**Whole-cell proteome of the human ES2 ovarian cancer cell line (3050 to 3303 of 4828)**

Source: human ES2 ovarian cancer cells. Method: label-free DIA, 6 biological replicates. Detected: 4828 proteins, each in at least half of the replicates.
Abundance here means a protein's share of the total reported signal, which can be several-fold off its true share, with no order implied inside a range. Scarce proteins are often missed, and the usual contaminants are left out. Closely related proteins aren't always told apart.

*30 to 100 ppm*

| symbol | accession |
| --- | --- |
| AARS2 | Q5JTZ9 |
| ABHD12 | Q8N2K0 |
| ALKBH5 | Q6P6C2 |
| ATP2B1 | P20020 |
| ATP6V1G1 | O75348 |
| ATR | Q13535 |
| C1orf52 | Q8N6N3 |
| CASP2 | P42575 |
| CCDC93 | Q567U6 |
| CDC16 | Q13042 |
| CDKAL1 | Q5VV42 |
| CIAO2B | Q9Y3D0 |
| CLCC1 | Q96S66 |
| COG2 | Q14746 |
| DAP | P51397 |
| DCAF7 | P61962 |
| DHODH | Q02127 |
| DIAPH2 | O60879 |
| DIS3L2 | Q8IYB7 |
| DLG1 | Q12959 |
| DMAP1 | Q9NPF5 |
| DNAJC17 | Q9NVM6 |
| DNMBP | Q6XZF7 |
| ELP2 | Q6IA86 |
| EML2 | O95834 |
| ENDOG | Q14249 |
| EPS15 | P42566 |
| FADD | Q13158 |
| FANCI | Q9NVI1 |
| FBXL18 | Q96ME1 |
| FCHO2 | Q0JRZ9 |
| FLOT2 | Q14254 |
| FMNL2 | Q96PY5 |
| FNTA | P49354 |
| FUNDC2 | Q9BWH2 |
| GAK | O14976 |
| GIGYF2 | Q6Y7W6 |
| GLG1 | Q92896 |
| GLIPR2 | Q9H4G4 |
| GOLGA2 | Q08379 |
| GOLIM4 | O00461 |
| GOLT1B | Q9Y3E0 |
| IRF2BPL | Q9H1B7 |
| KEAP1 | Q14145 |
| LEMD2 | Q8NC56 |
| LZTFL1 | Q9NQ48 |
| MALT1 | Q9UDY8 |
| METTL13 | Q8N6R0 |
| MLKL | Q8NB16 |
| MPDU1 | O75352 |
| MRPS18B | Q9Y676 |
| MTX2 | O75431 |
| MYO9B | Q13459 |
| NOP16 | Q9Y3C1 |
| NR2F2 | P24468 |
| NUDT16 | Q96DE0 |
| OSBPL9 | Q96SU4 |
| OXA1L | Q15070 |
| PEX5 | P50542 |
| PHPT1 | Q9NRX4 |
| PIH1D1 | Q9NWS0 |
| PLEKHA5 | Q9HAU0 |
| PPT1 | P50897 |
| PRPS2 | P11908 |
| PTPN9 | P43378 |
| PTPRA | P18433 |
| RAB1A | P62820 |
| RPS6KB1 | P23443 |
| SACS | Q9NZJ4 |
| SCD | O00767 |
| SGTB | Q96EQ0 |
| SH3GLB2 | Q9NR46 |
| SLC20A1 | Q8WUM9 |
| SLC4A1AP | Q9BWU0 |
| SMARCC2 | Q8TAQ2 |
| SOD2 | P04179 |
| SPAG7 | O75391 |
| STAT6 | P42226 |
| SZRD1 | Q7Z422 |
| TAPBP | O15533 |
| TMEM11 | P17152 |
| TNS3 | Q68CZ2 |
| TPX2 | Q9ULW0 |
| TRIOBP | Q9H2D6 |
| TRMT61A | Q96FX7 |
| VAC14 | Q08AM6 |
| VPS39 | Q96JC1 |
| WDR4 | P57081 |
| ZC3HAV1L | Q96H79 |
| ZNHIT6 | Q9NWK9 |

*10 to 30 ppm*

| gene | accession |
| --- | --- |
| ABCC4 | O15439 |
| ACAA1 | P09110 |
| ACAP2 | Q15057 |
| ACTA2/ACTG2 | P62736 |
| AFG2B | Q9BVQ7 |
| AGPAT3 | Q9NRZ7 |
| AGPAT5 | Q9NUQ2 |
| AGTRAP | Q6RW13 |
| AKT1 | P31749 |
| ANAPC4 | Q9UJX5 |
| ANKRD13A | Q8IZ07 |
| ARL6IP4 | Q66PJ3 |
| ARMC6 | Q6NXE6 |
| ATL2 | Q8NHH9 |
| ATXN7L3B | Q96GX2 |
| AVEN | Q9NQS1 |
| BCHE | P06276 |
| C9orf78 | Q9NZ63 |
| CARHSP1 | Q9Y2V2 |
| CASK | O14936 |
| CASP4 | P49662 |
| CD109 | Q6YHK3 |
| CHD9/CHD7 | Q3L8U1 |
| CHURC1 | Q8WUH1 |
| COL12A1 | Q99715 |
| COL1A1 | P02452 |
| COMT | P21964 |
| COPS7A | Q9UBW8 |
| CORO7 | P57737 |
| COX6C | P09669 |
| CPD | O75976 |
| CRYZL1 | O95825 |
| CSRP2 | Q16527 |
| CYBRD1 | Q53TN4 |
| CYTH3 | O43739 |
| DCAF8 | Q5TAQ9 |
| DHX37 | Q8IY37 |
| DOHH | Q9BU89 |
| ECD | O95905 |
| EIF2AK4 | Q9P2K8 |
| EIF2B2 | P49770 |
| ELMOD2 | Q8IZ81 |
| EML3 | Q32P44 |
| EPS8 | Q12929 |
| ESF1 | Q9H501 |
| EXOC7 | Q9UPT5 |
| FAHD1 | Q6P587 |
| FAM120C | Q9NX05 |
| FAM162A | Q96A26 |
| FBXW11 | Q9UKB1 |
| FXR2 | P51116 |
| GATC | O43716 |
| GBA1 | P04062 |
| GEMIN4 | P57678 |
| GOLM2 | Q6P4E1 |
| GPD1L | Q8N335 |
| GTF2H4 | Q92759 |
| HELLS | Q9NRZ9 |
| HIGD1A | Q9Y241 |
| HINT3 | Q9NQE9 |
| INTS12 | Q96CB8 |
| KDSR | Q06136 |
| KIF22 | Q14807 |
| LARP4 | Q71RC2 |
| LCLAT1 | Q6UWP7 |
| LEMD3 | Q9Y2U8 |
| LRCH1 | Q9Y2L9 |
| LSM14A | Q8ND56 |
| LSM14B | Q9BX40 |
| MAP2K4 | P45985 |
| MAPKAPK2/MAPKAPK3 | P49137 |
| METAP2 | P50579 |
| MGST3 | O14880 |
| MLLT1 | Q03111 |
| MORC2 | Q9Y6X9 |
| MPDZ | O75970 |
| MRI1 | Q9BV20 |
| MRPL40 | Q9NQ50 |
| MRPS33 | Q9Y291 |
| MRPS5 | P82675 |
| MTSS2 | Q765P7 |
| MVD | P53602 |
| NARS2 | Q96I59 |
| NCAPD3 | P42695 |
| NCAPG2 | Q86XI2 |
| NCDN | Q9UBB6 |
| NDUFA8 | P51970 |
| NDUFAF7 | Q7L592 |
| NDUFS4 | O43181 |
| NEDD4L | Q96PU5 |
| NIPSNAP1 | Q9BPW8 |
| NR3C1 | P04150 |
| NRK | Q7Z2Y5 |
| NUDT19 | A8MXV4 |
| NUSAP1 | Q9BXS6 |
| ORC2 | Q13416 |
| OSBP2 | Q969R2 |
| OTUD6B | Q8N6M0 |
| PARL | Q9H300 |
| PC | P11498 |
| PCYOX1 | Q9UHG3 |
| PDS5B | Q9NTI5 |
| PEF1 | Q9UBV8 |
| PEX11B | O96011 |
| PEX16 | Q9Y5Y5 |
| PIGK | Q92643 |
| PITPNA | Q00169 |
| PLCG1 | P19174 |
| POGZ | Q7Z3K3 |
| POLR1A | O95602 |
| POLR3D | P05423 |
| PON2 | Q15165 |
| PPP2R1B | P30154 |
| PPP2R5C | Q13362 |
| PPP2R5E | Q16537 |
| PPP4R3A | Q6IN85 |
| PPP4R3B/PPP4R3A | Q5MIZ7 |
| PRKAR1B | P31321 |
| PRMT6 | Q96LA8 |
| PRPSAP1 | Q14558 |
| PTPN14 | Q15678 |
| PYM1 | Q9BRP8 |
| RAB35 | Q15286 |
| RABEP2 | Q9H5N1 |
| RABGAP1 | Q9Y3P9 |
| RASA2 | Q15283 |
| RCN2 | Q14257 |
| RFT1 | Q96AA3 |
| RIGI | O95786 |
| RNASEH2A | O75792 |
| ROCK1 | Q13464 |
| RPRD2 | Q5VT52 |
| SDAD1 | Q9NVU7 |
| SHKBP1 | Q8TBC3 |
| SLC30A1 | Q9Y6M5 |
| SLC30A9 | Q6PML9 |
| SMAD4 | Q13485 |
| SMARCC1 | Q92922 |
| SNRNP27 | Q8WVK2 |
| SPARC | P09486 |
| SRSF5 | Q13243 |
| SUGP1 | Q8IWZ8 |
| SYMPK | Q92797 |
| TAB1 | Q15750 |
| TARS2 | Q9BW92 |
| TASOR | Q9UK61 |
| THUMPD1 | Q9NXG2 |
| TMEM205 | Q6UW68 |
| TMEM30A | Q9NV96 |
| TMUB1 | Q9BVT8 |
| TOR1A | O14656 |
| TP53RK | Q96S44 |
| TRRAP | Q9Y4A5 |
| TTC9C | Q8N5M4 |
| UBE3A | Q05086 |
| USE1 | Q9NZ43 |
| USP24 | Q9UPU5 |
| VPS4B | O75351 |
| WASHC5 | Q12768 |
| WDR55 | Q9H6Y2 |
| XAB2 | Q9HCS7 |
| XIAP | P98170 |
| YTHDC2 | Q9H6S0 |
| ZC3H7B | Q9UGR2 |